== Cavia porcellus NNT (Uncharacterized protein) ==

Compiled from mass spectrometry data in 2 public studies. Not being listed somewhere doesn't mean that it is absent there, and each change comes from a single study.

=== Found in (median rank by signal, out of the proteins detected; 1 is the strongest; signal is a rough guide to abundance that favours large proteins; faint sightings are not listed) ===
- retina | no. 240 of 6600 (1 study)
- choroid | no. 300 of 6700 (1 study)
- sclera | no. 350 of 6100 (1 study)
- cochlea | no. 440 of 1300 (1 study)